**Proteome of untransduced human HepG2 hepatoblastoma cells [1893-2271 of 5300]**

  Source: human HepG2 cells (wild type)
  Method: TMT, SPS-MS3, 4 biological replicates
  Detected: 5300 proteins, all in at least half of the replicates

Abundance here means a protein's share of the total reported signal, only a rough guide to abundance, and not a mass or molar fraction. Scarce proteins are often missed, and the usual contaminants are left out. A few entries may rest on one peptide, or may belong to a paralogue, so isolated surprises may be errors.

  CMPK1 (UMP-CMP kinase) — 0.014%
  RANBP3 (Ran-binding protein 3) — 0.014%
  MTIF2 (Translation initiation factor IF-2, mitochondrial) — 0.014%
  XYLB (Xylulose kinase) — 0.013%
  POLR3B (DNA-directed RNA polymerase III subunit RPC2) — 0.013%
  PRPF19 (Pre-mRNA-processing factor 19) — 0.013%
  CBX1 (Chromobox protein homolog 1) — 0.013%
  RB1 (Retinoblastoma-associated protein) — 0.013%
  LTF (Lactotransferrin) — 0.013%
  STOML2 (Stomatin-like protein 2, mitochondrial) — 0.013%
  FAM120A (Constitutive coactivator of PPAR-gamma-like protein 1) — 0.013%
  SRM (Spermidine synthase) — 0.013%
  RING1 (E3 ubiquitin-protein ligase RING1) — 0.013%
  PSME4 (Proteasome activator complex subunit 4) — 0.013%
  AGXT (Alanine--glyoxylate aminotransferase) — 0.013%
  STXBP3 (Syntaxin-binding protein 3) — 0.013%
  WDR77 (Methylosome protein WDR77) — 0.013%
  RPS23 (Small ribosomal subunit protein uS12) — 0.013%
  THBS1 (Thrombospondin-1) — 0.013%
  QKI (KH domain-containing RNA-binding protein QKI) — 0.013%
  YBX3 (Y-box-binding protein 3) — 0.013%
  HNRNPLL (Heterogeneous nuclear ribonucleoprotein L-like) — 0.013%
  CMAS (N-acylneuraminate cytidylyltransferase) — 0.013%
  EXOC5 (Exocyst complex component 5) — 0.013%
  CES2 (Cocaine esterase) — 0.013%
  SPRYD4 (SPRY domain-containing protein 4) — 0.013%
  CDC123 (Translation initiation factor eIF2 assembly protein) — 0.013%
  ARL5B (ADP-ribosylation factor-like protein 5B) — 0.013%
  ERGIC3 (Endoplasmic reticulum-Golgi intermediate compartment protein 3) — 0.013%
  KIF13B (Kinesin-like protein KIF13B) — 0.013%
  ZMYM3 (Zinc finger MYM-type protein 3) — 0.013%
  MGME1 (Mitochondrial genome maintenance exonuclease 1) — 0.013%
  RAB10 (Ras-related protein Rab-10) — 0.013%
  TMEM135 (Transmembrane protein 135) — 0.013%
  PITRM1 (Presequence protease, mitochondrial) — 0.013%
  NIFK (MKI67 FHA domain-interacting nucleolar phosphoprotein) — 0.013%
  RMND5A (E3 ubiquitin-protein transferase RMND5A) — 0.013%
  SEC62 (Translocation protein SEC62) — 0.013%
  RDH11 (Retinol dehydrogenase 11) — 0.013%
  FITM2 (Acyl-coenzyme A diphosphatase FITM2) — 0.013%
  RPS21 (Small ribosomal subunit protein eS21) — 0.013%
  MAN1A1 (Mannosyl-oligosaccharide 1,2-alpha-mannosidase IA) — 0.013%
  COQ8A (Atypical kinase COQ8A, mitochondrial) — 0.013%
  COA7 (Cytochrome c oxidase assembly factor 7) — 0.013%
  RELA (Transcription factor p65) — 0.013%
  ATXN10 (Ataxin-10) — 0.013%
  SRSF7 (Serine/arginine-rich splicing factor 7) — 0.013%
  CLTA (Clathrin light chain A) — 0.013%
  COG7 (Conserved oligomeric Golgi complex subunit 7) — 0.013%
  COX7A2L (Cytochrome c oxidase subunit 7A2-like, mitochondrial) — 0.013%
  NSDHL (Sterol-4-alpha-carboxylate 3-dehydrogenase, decarboxylating) — 0.013%
  RPL19 (Large ribosomal subunit protein eL19) — 0.013%
  ZNF687 (Zinc finger protein 687) — 0.013%
  C5 (Complement C5) — 0.013%
  TP53I3 (Quinone oxidoreductase PIG3) — 0.013%
  WDR82 (WD repeat-containing protein 82) — 0.013%
  AQR (RNA helicase aquarius) — 0.013%
  OPLAH (5-oxoprolinase) — 0.013%
  COQ9 (Ubiquinone biosynthesis protein COQ9, mitochondrial) — 0.013%
  BRCC3 (Lys-63-specific deubiquitinase BRCC36) — 0.013%
  AIMP2 (Aminoacyl tRNA synthase complex-interacting multifunctional protein 2) — 0.013%
  CSNK1A1 (Casein kinase I isoform alpha) — 0.013%
  CISD1 (CDGSH iron-sulfur domain-containing protein 1) — 0.013%
  RTKN (Rhotekin) — 0.013%
  DCTN5 (Dynactin subunit 5) — 0.013%
  COA3 (Cytochrome c oxidase assembly factor 3 homolog, mitochondrial) — 0.013%
  ACSS1 (Acetyl-coenzyme A synthetase 2-like, mitochondrial) — 0.013%
  RFC3 (Replication factor C subunit 3) — 0.013%
  MAP2K4 (Dual specificity mitogen-activated protein kinase kinase 4) — 0.013%
  SSRP1 (FACT complex subunit SSRP1) — 0.013%
  SOD2 (Superoxide dismutase [Mn], mitochondrial) — 0.013%
  UPF2 (Regulator of nonsense transcripts 2) — 0.013%
  SRSF10 (Serine/arginine-rich splicing factor 10) — 0.013%
  CCDC124 (Coiled-coil domain-containing protein 124) — 0.013%
  ELOVL1 (Very long chain fatty acid elongase 1) — 0.013%
  PHYHIPL (Phytanoyl-CoA hydroxylase-interacting protein-like) — 0.013%
  S100A4 (Protein S100-A4) — 0.013%
  RMND1 (Required for meiotic nuclear division protein 1 homolog) — 0.013%
  INPP5D (Phosphatidylinositol 3,4,5-trisphosphate 5-phosphatase 1) — 0.013%
  PACSIN3 (Protein kinase C and casein kinase substrate in neurons protein 3) — 0.013%
  YWHAZ (14-3-3 protein zeta/delta) — 0.013%
  EMC8 (ER membrane protein complex subunit 8) — 0.013%
  PPP3CA (Protein phosphatase 3 catalytic subunit alpha) — 0.013%
  MRPL2 (Large ribosomal subunit protein uL2m) — 0.013%
  MCM7 (DNA replication licensing factor MCM7) — 0.013%
  LCLAT1 (Lysocardiolipin acyltransferase 1) — 0.013%
  XXYLT1 (Xyloside xylosyltransferase 1) — 0.013%
  DPM1 (Dolichol-phosphate mannosyltransferase subunit 1) — 0.013%
  MRPS6 (Small ribosomal subunit protein bS6m) — 0.013%
  DKC1 (H/ACA ribonucleoprotein complex subunit DKC1) — 0.013%
  SEC16A (Protein transport protein Sec16A) — 0.013%
  TTC28 (Tetratricopeptide repeat protein 28) — 0.013%
  THAP11 (THAP domain-containing protein 11) — 0.013%
  PPT1 (Palmitoyl-protein thioesterase 1) — 0.013%
  GAR1 (H/ACA ribonucleoprotein complex subunit 1) — 0.013%
  CTSL (Procathepsin L) — 0.013%
  HEATR5A (HEAT repeat-containing protein 5A) — 0.013%
  MAT2B (Methionine adenosyltransferase 2 subunit beta) — 0.013%
  TBC1D23 (TBC1 domain family member 23) — 0.013%
  COG1 (Conserved oligomeric Golgi complex subunit 1) — 0.013%
  SCRIB (Protein scribble homolog) — 0.013%
  PBRM1 (Protein polybromo-1) — 0.013%
  TFIP11 (Tuftelin-interacting protein 11) — 0.013%
  DCTD (Deoxycytidylate deaminase) — 0.013%
  NECTIN2 (Nectin-2) — 0.013%
  GSN (Gelsolin) — 0.013%
  UTP18 (U3 small nucleolar RNA-associated protein 18 homolog) — 0.012%
  ARHGAP12 (Rho GTPase-activating protein 12) — 0.012%
  FN3K (Fructosamine-3-kinase) — 0.012%
  DNAJC19 (Mitochondrial import inner membrane translocase subunit TIM14) — 0.012%
  ANKMY2 (Ankyrin repeat and MYND domain-containing protein 2) — 0.012%
  NT5C3A (Cytosolic 5'-nucleotidase 3A) — 0.012%
  H2BC26 (Histone H2B type 3-B) — 0.012%
  TIA1 (Cytotoxic granule associated RNA binding protein TIA1) — 0.012%
  ATG16L1 (Autophagy-related protein 16-1) — 0.012%
  PUM3 (Pumilio homolog 3) — 0.012%
  MCTS1 (Malignant T-cell-amplified sequence 1) — 0.012%
  PDCD5 (Programmed cell death protein 5) — 0.012%
  CAMSAP3 (Calmodulin-regulated spectrin-associated protein 3) — 0.012%
  RTN3 (Reticulon-3) — 0.012%
  F11R (Junctional adhesion molecule A) — 0.012%
  SYMPK (Symplekin) — 0.012%
  UBAP2 (Ubiquitin-associated protein 2) — 0.012%
  HMGN3 (High mobility group nucleosome-binding domain-containing protein 3) — 0.012%
  PGAM5 (Serine/threonine-protein phosphatase PGAM5, mitochondrial) — 0.012%
  SLC25A10 (Mitochondrial dicarboxylate carrier) — 0.012%
  KHK (Ketohexokinase) — 0.012%
  DPP9 (Dipeptidyl peptidase 9) — 0.012%
  WASHC5 (WASH complex subunit 5) — 0.012%
  BSG (Basigin) — 0.012%
  CHAMP1 (Chromosome alignment-maintaining phosphoprotein 1) — 0.012%
  HSPB1 (Heat shock protein beta-1) — 0.012%
  MOB1B (MOB kinase activator 1B) — 0.012%
  SRP19 (Signal recognition particle 19 kDa protein) — 0.012%
  NDUFA2 (NADH dehydrogenase [ubiquinone] 1 alpha subcomplex subunit 2) — 0.012%
  AGO4 (Protein argonaute-4) — 0.012%
  GPX4 (Phospholipid hydroperoxide glutathione peroxidase GPX4) — 0.012%
  SNU13 (NHP2-like protein 1) — 0.012%
  GNE (Bifunctional UDP-N-acetylglucosamine 2-epimerase/N-acetylmannosamine kinase) — 0.012%
  NFKB1 (Nuclear factor NF-kappa-B p105 subunit) — 0.012%
  HSD17B12 (Very-long-chain 3-oxoacyl-CoA reductase) — 0.012%
  SDR39U1 (Epimerase family protein SDR39U1) — 0.012%
  ZC3H15 (Zinc finger CCCH domain-containing protein 15) — 0.012%
  DGKK (Diacylglycerol kinase kappa) — 0.012%
  WDFY1 (WD repeat and FYVE domain-containing protein 1) — 0.012%
  EIF4E (Eukaryotic translation initiation factor 4E) — 0.012%
  HPN (Serine protease hepsin) — 0.012%
  CXorf38 (Uncharacterized protein CXorf38) — 0.012%
  CLN5 (Bis(monoacylglycero)phosphate synthase CLN5) — 0.012%
  KLC1 (Kinesin light chain 1) — 0.012%
  UBE2V1 (Ubiquitin-conjugating enzyme E2 variant 1) — 0.012%
  PHF5A (PHD finger-like domain-containing protein 5A) — 0.012%
  SDF2 (Stromal cell-derived factor 2) — 0.012%
  PGRMC1 (Membrane-associated progesterone receptor component 1) — 0.012%
  RNF40 (E3 ubiquitin-protein ligase BRE1B) — 0.012%
  RTCA (RNA 3'-terminal phosphate cyclase) — 0.012%
  AASS (Alpha-aminoadipic semialdehyde synthase, mitochondrial) — 0.012%
  DECR2 (Peroxisomal 2,4-dienoyl-CoA reductase [(3E)-enoyl-CoA-producing]) — 0.012%
  TUBG1 (Tubulin gamma-1 chain) — 0.012%
  OAS3 (2'-5'-oligoadenylate synthase 3) — 0.012%
  THOC3 (THO complex subunit 3) — 0.012%
  UBE3C (Ubiquitin-protein ligase E3C) — 0.012%
  RANBP1 (Ran-specific GTPase-activating protein) — 0.012%
  TBL3 (Transducin beta-like protein 3) — 0.012%
  DIABLO (Diablo IAP-binding mitochondrial protein) — 0.012%
  TAF6 (Transcription initiation factor TFIID subunit 6) — 0.012%
  HKDC1 (Hexokinase HKDC1) — 0.012%
  UBE4A (Ubiquitin conjugation factor E4 A) — 0.012%
  AP1S1 (AP-1 complex subunit sigma-1A) — 0.012%
  ARHGDIA (Rho GDP-dissociation inhibitor 1) — 0.012%
  RBM27 (RNA-binding protein 27) — 0.012%
  GTPBP10 (GTP-binding protein 10) — 0.012%
  E9PSI1 (readthrough, Transmembrane 9 superfamily member) — 0.012%
  NOSIP (Nitric oxide synthase-interacting protein) — 0.012%
  NRDC (Nardilysin) — 0.012%
  GRB2 (Growth factor receptor-bound protein 2) — 0.012%
  PLK1 (Serine/threonine-protein kinase PLK1) — 0.012%
  SRSF9 (Serine/arginine-rich splicing factor 9) — 0.012%
  HEATR5B (HEAT repeat-containing protein 5B) — 0.012%
  EIF3G (Eukaryotic translation initiation factor 3 subunit G) — 0.012%
  ECE1 (Endothelin-converting enzyme 1) — 0.012%
  ZNF326 (DBIRD complex subunit ZNF326) — 0.012%
  NIBAN2 (Protein Niban 2) — 0.012%
  PWP2 (Periodic tryptophan protein 2 homolog) — 0.012%
  CSTF2T (Cleavage stimulation factor subunit 2 tau variant) — 0.012%
  CDH2 (Cadherin-2) — 0.012%
  PTGES3 (Prostaglandin E synthase 3) — 0.012%
  XRCC1 (Isoform of P18887, DNA repair protein XRCC1) — 0.012%
  DAG1 (Dystroglycan 1) — 0.012%
  DYNLT1 (Dynein light chain Tctex-type 1) — 0.012%
  MRPS24 (Small ribosomal subunit protein uS3m) — 0.012%
  CDKN2AIP (CDKN2A-interacting protein) — 0.012%
  PPIP5K2 (Inositol hexakisphosphate and diphosphoinositol-pentakisphosphate kinase 2) — 0.012%
  MAP2K6 (Dual specificity mitogen-activated protein kinase kinase 6) — 0.012%
  GNL2 (Nucleolar GTP-binding protein 2) — 0.012%
  C1GALT1 (Glycoprotein-N-acetylgalactosamine 3-beta-galactosyltransferase 1) — 0.012%
  TAF15 (TATA-binding protein-associated factor 2N) — 0.012%
  NSD2 (Histone-lysine N-methyltransferase NSD2) — 0.012%
  NEK3 (Serine/threonine-protein kinase Nek3) — 0.012%
  MYO1C (Unconventional myosin-Ic) — 0.012%
  ATP5MF-PTCD1 (ATP5MF-PTCD1 readthrough, ATP5MF-PTCD1 readthrough) — 0.012%
  APP (Amyloid-beta precursor protein) — 0.012%
  IDI1 (Isopentenyl-diphosphate Delta-isomerase 1) — 0.012%
  IL1RAP (Interleukin-1 receptor accessory protein) — 0.012%
  PPP6R3 (Serine/threonine-protein phosphatase 6 regulatory subunit 3) — 0.012%
  HDAC1 (Histone deacetylase 1) — 0.012%
  SNRPA1 (U2 small nuclear ribonucleoprotein A') — 0.012%
  COG5 (Conserved oligomeric Golgi complex subunit 5) — 0.012%
  SBNO1 (Protein strawberry notch homolog 1) — 0.012%
  ARHGEF10L (Rho guanine nucleotide exchange factor 10-like protein) — 0.012%
  SEPTIN11 (Septin-11) — 0.012%
  SRSF3 (Serine/arginine-rich splicing factor 3) — 0.012%
  SLK (STE20-like serine/threonine-protein kinase) — 0.012%
  ARG2 (Arginase-2, mitochondrial) — 0.012%
  CHDH (Choline dehydrogenase, mitochondrial) — 0.012%
  RBBP6 (E3 ubiquitin-protein ligase RBBP6) — 0.012%
  MAN2B1 (Lysosomal alpha-mannosidase) — 0.012%
  STX18 (Syntaxin-18) — 0.012%
  TRMT1L (tRNA (guanine(27)-N(2))-dimethyltransferase) — 0.012%
  FKBP1A (Peptidyl-prolyl cis-trans isomerase FKBP1A) — 0.012%
  ELAC2 (Zinc phosphodiesterase ELAC protein 2) — 0.012%
  CLPP (ATP-dependent Clp protease proteolytic subunit, mitochondrial) — 0.012%
  ECHDC1 (Ethylmalonyl-CoA decarboxylase) — 0.012%
  SH3BP1 (SH3 domain-binding protein 1) — 0.012%
  PON2 (Serum paraoxonase/arylesterase 2) — 0.012%
  MGAT1 (Alpha-1,3-mannosyl-glycoprotein 2-beta-N-acetylglucosaminyltransferase) — 0.012%
  LARP7 (La-related protein 7) — 0.012%
  DDX20 (Probable ATP-dependent RNA helicase DDX20) — 0.011%
  PNPO (Pyridoxine-5'-phosphate oxidase) — 0.011%
  SLC27A2 (Long-chain fatty acid transport protein 2) — 0.011%
  CDK9 (Cyclin-dependent kinase 9) — 0.011%
  TRMT2A (tRNA (uracil-5-)-methyltransferase homolog A) — 0.011%
  PCCA (Propionyl-CoA carboxylase alpha chain, mitochondrial) — 0.011%
  VAC14 (Protein VAC14 homolog) — 0.011%
  GTF3C4 (General transcription factor 3C polypeptide 4) — 0.011%
  SLC19A1 (Reduced folate transporter) — 0.011%
  SMC5 (Structural maintenance of chromosomes protein 5) — 0.011%
  CEMIP2 (Cell surface hyaluronidase CEMIP2) — 0.011%
  NUDT9 (ADP-ribose pyrophosphatase, mitochondrial) — 0.011%
  YES1 (Tyrosine-protein kinase Yes) — 0.011%
  RREB1 (Ras-responsive element-binding protein 1) — 0.011%
  RBM10 (RNA-binding protein 10) — 0.011%
  WDR18 (WD repeat-containing protein 18) — 0.011%
  LEMD2 (LEM domain-containing protein 2) — 0.011%
  CPE (Carboxypeptidase E) — 0.011%
  TRIP12 (E3 ubiquitin-protein ligase TRIP12) — 0.011%
  MBNL3 (Muscleblind-like protein 3) — 0.011%
  STARD10 (START domain-containing protein 10) — 0.011%
  BAIAP2L1 (BAR/IMD domain-containing adapter protein 2-like 1) — 0.011%
  RPL35 (Large ribosomal subunit protein uL29) — 0.011%
  UBTF (Nucleolar transcription factor 1) — 0.011%
  COBLL1 (Cordon-bleu protein-like 1) — 0.011%
  IST1 (IST1 homolog) — 0.011%
  REPS1 (RalBP1-associated Eps domain-containing protein 1) — 0.011%
  TIGAR (Fructose-2,6-bisphosphatase TIGAR) — 0.011%
  TOMM5 (Mitochondrial import receptor subunit TOM5 homolog) — 0.011%
  UQCRB (Cytochrome b-c1 complex subunit 7) — 0.011%
  LGALS8 (Galectin-8) — 0.011%
  LIG1 (DNA ligase 1) — 0.011%
  ESF1 (ESF1 homolog) — 0.011%
  APPL1 (DCC-interacting protein 13-alpha) — 0.011%
  ENPP1 (Ectonucleotide pyrophosphatase/phosphodiesterase family member 1) — 0.011%
  TBCK (TBC domain-containing protein kinase-like protein) — 0.011%
  PCID2 (PCI domain-containing protein 2) — 0.011%
  SLC1A5 (Neutral amino acid transporter B(0)) — 0.011%
  GTF2B (Transcription initiation factor IIB) — 0.011%
  NDUFB6 (NADH dehydrogenase [ubiquinone] 1 beta subcomplex subunit 6) — 0.011%
  SCARB1 (Scavenger receptor class B member 1) — 0.011%
  FMNL2 (Formin-like protein 2) — 0.011%
  VAPB (Vesicle-associated membrane protein-associated protein B/C) — 0.011%
  GBE1 (1,4-alpha-glucan-branching enzyme) — 0.011%
  TSFM (Elongation factor Ts, mitochondrial) — 0.011%
  DBNL (Drebrin-like protein) — 0.011%
  ITGA6 (Integrin alpha-6) — 0.011%
  GNL1 (Guanine nucleotide-binding protein-like 1) — 0.011%
  NOP10 (H/ACA ribonucleoprotein complex subunit 3) — 0.011%
  DBT (Lipoamide acyltransferase component of branched-chain alpha-keto acid dehydrogenase complex, mitochondrial) — 0.011%
  TACC1 (Transforming acidic coiled-coil-containing protein 1) — 0.011%
  EIF2S3 (Eukaryotic translation initiation factor 2 subunit 3) — 0.011%
  FAM3C (Protein FAM3C) — 0.011%
  HACD2 (Very-long-chain (3R)-3-hydroxyacyl-CoA dehydratase 2) — 0.011%
  VASN (Vasorin) — 0.011%
  ACP1 (Low molecular weight phosphotyrosine protein phosphatase) — 0.011%
  MRPS2 (Small ribosomal subunit protein uS2m) — 0.011%
  AKAP13 (A-kinase anchor protein 13) — 0.011%
  CPOX (Oxygen-dependent coproporphyrinogen-III oxidase, mitochondrial) — 0.011%
  ARFGAP2 (ADP-ribosylation factor GTPase-activating protein 2) — 0.011%
  RPAP1 (RNA polymerase II-associated protein 1) — 0.011%
  ATL2 (Atlastin-2) — 0.011%
  ATXN3 (Ataxin-3) — 0.011%
  RRP8 (Ribosomal RNA-processing protein 8) — 0.011%
  XPO4 (Exportin-4) — 0.011%
  STAU2 (Double-stranded RNA-binding protein Staufen homolog 2) — 0.011%
  WDR33 (pre-mRNA 3' end processing protein WDR33) — 0.011%
  POLR2E (DNA-directed RNA polymerases I, II, and III subunit RPABC1) — 0.011%
  STMN1 (Stathmin) — 0.011%
  UQCC2 (Ubiquinol-cytochrome c reductase complex assembly factor 2) — 0.011%
  STT3B (Dolichyl-diphosphooligosaccharide--protein glycosyltransferase subunit STT3B) — 0.011%
  HDHD2 (Haloacid dehalogenase-like hydrolase domain-containing protein 2) — 0.011%
  PLOD3 (Multifunctional procollagen lysine hydroxylase and glycosyltransferase LH3) — 0.011%
  PIR (Pirin) — 0.011%
  RBM8A (RNA-binding protein 8A) — 0.011%
  POGLUT3 (Protein O-glucosyltransferase 3) — 0.011%
  MOCS3 (Adenylyltransferase and sulfurtransferase MOCS3) — 0.011%
  PHIP (PH-interacting protein) — 0.011%
  PWP1 (Periodic tryptophan protein 1 homolog) — 0.011%
  USP47 (Ubiquitin carboxyl-terminal hydrolase 47) — 0.011%
  CNBP (CCHC-type zinc finger nucleic acid binding protein) — 0.011%
  CRYL1 (Lambda-crystallin homolog) — 0.011%
  DIS3L2 (DIS3-like exonuclease 2) — 0.011%
  GHITM (Growth hormone-inducible transmembrane protein) — 0.011%
  USP36 (Ubiquitin carboxyl-terminal hydrolase 36) — 0.011%
  ZC3H14 (Zinc finger CCCH domain-containing protein 14) — 0.011%
  ARFGEF2 (Brefeldin A-inhibited guanine nucleotide-exchange protein 2) — 0.011%
  YLPM1 (YLP motif-containing protein 1) — 0.011%
  GEMIN4 (Gem-associated protein 4) — 0.011%
  SAR1B (Small COPII coat GTPase SAR1B) — 0.011%
  CTH (Cystathionine gamma-lyase) — 0.011%
  CYC1 (Cytochrome c1, heme protein, mitochondrial) — 0.011%
  EXOSC7 (Exosome complex component RRP42) — 0.011%
  SLC38A2 (Sodium-coupled neutral amino acid symporter 2) — 0.011%
  ANP32E (Acidic leucine-rich nuclear phosphoprotein 32 family member E) — 0.011%
  SMARCA4 (SWI/SNF-related matrix-associated actin-dependent regulator of chromatin subfamily A member 4) — 0.011%
  LARP4B (La-related protein 4B) — 0.011%
  ATAD2B (ATPase family AAA domain-containing protein 2B) — 0.011%
  CEP170 (Centrosomal protein of 170 kDa) — 0.011%
  NFU1 (NFU1 iron-sulfur cluster scaffold homolog, mitochondrial) — 0.011%
  TBK1 (Serine/threonine-protein kinase TBK1) — 0.011%
  CDC23 (Cell division cycle protein 23 homolog) — 0.011%
  TRNT1 (CCA tRNA nucleotidyltransferase 1, mitochondrial) — 0.011%
  SRPK1 (SRSF protein kinase 1) — 0.011%
  EXOC4 (Exocyst complex component 4) — 0.011%
  RAP2B (Ras-related protein Rap-2b) — 0.011%
  POLR2G (DNA-directed RNA polymerase II subunit RPB7) — 0.011%
  SH3GLB1 (Endophilin-B1) — 0.011%
  PUM1 (Pumilio homolog 1) — 0.011%
  MON2 (Protein MON2 homolog) — 0.011%
  APEX1 (DNA repair nuclease/redox regulator APEX1) — 0.011%
  RHOB (Rho-related GTP-binding protein RhoB) — 0.011%
  QRSL1 (Glutamyl-tRNA(Gln) amidotransferase subunit A, mitochondrial) — 0.011%
  MRPL33 (Large ribosomal subunit protein bL33m) — 0.011%
  MRPS17 (Small ribosomal subunit protein uS17m) — 0.011%
  DNAJC9 (DnaJ homolog subfamily C member 9) — 0.011%
  SKIC8 (Superkiller complex protein 8) — 0.01%
  CCDC93 (Coiled-coil domain-containing protein 93) — 0.01%
  BTF3L4 (Transcription factor BTF3 homolog 4) — 0.01%
  DNAJA3 (DnaJ homolog subfamily A member 3, mitochondrial) — 0.01%
  COG6 (Conserved oligomeric Golgi complex subunit 6) — 0.01%
  FRYL (Protein furry homolog-like) — 0.01%
  HOOK1 (Protein Hook homolog 1) — 0.01%
  ABCC1 (Multidrug resistance-associated protein 1) — 0.01%
  GPKOW (G-patch domain and KOW motifs-containing protein) — 0.01%
  LSM4 (U6 snRNA-associated Sm-like protein LSm4) — 0.01%
  PKP3 (Plakophilin-3) — 0.01%
  BRMS1L (Breast cancer metastasis-suppressor 1-like protein) — 0.01%
  SNRPF (Small nuclear ribonucleoprotein F) — 0.01%
  MAN1B1 (Endoplasmic reticulum mannosyl-oligosaccharide 1,2-alpha-mannosidase) — 0.01%
  CRNKL1 (Crooked neck-like protein 1) — 0.01%
  ANAPC7 (Anaphase-promoting complex subunit 7) — 0.01%
  GALE (UDP-glucose 4-epimerase) — 0.01%
  SRBD1 (S1 RNA-binding domain-containing protein 1) — 0.01%
  CD320 (CD320 antigen) — 0.01%
  TIAL1 (Nucleolysin TIAR) — 0.01%
  SMARCD2 (SWI/SNF-related matrix-associated actin-dependent regulator of chromatin subfamily D member 2) — 0.01%
  KNTC1 (Kinetochore-associated protein 1) — 0.01%
  ATE1 (Arginyl-tRNA--protein transferase 1) — 0.01%
  PFDN6 (Prefoldin subunit 6) — 0.01%
  SREK1 (Splicing regulatory glutamine/lysine-rich protein 1) — 0.01%
  PARD3 (Partitioning defective 3 homolog) — 0.01%
  TBL1X (F-box-like/WD repeat-containing protein TBL1X) — 0.01%
  HPD (4-hydroxyphenylpyruvate dioxygenase) — 0.01%
  DHX16 (Pre-mRNA-splicing factor ATP-dependent RNA helicase DHX16) — 0.01%
  PHLDB1 (Pleckstrin homology-like domain family B member 1) — 0.01%
  RPL37A (Large ribosomal subunit protein eL43) — 0.01%
  CCDC6 (Coiled-coil domain-containing protein 6) — 0.01%
  LPCAT3 (Lysophospholipid acyltransferase 5) — 0.01%
  PTPN11 (Tyrosine-protein phosphatase non-receptor type 11) — 0.01%
  PPP2R5D (Serine/threonine-protein phosphatase 2A 56 kDa regulatory subunit delta isoform) — 0.01%
  PLAA (Phospholipase A-2-activating protein) — 0.01%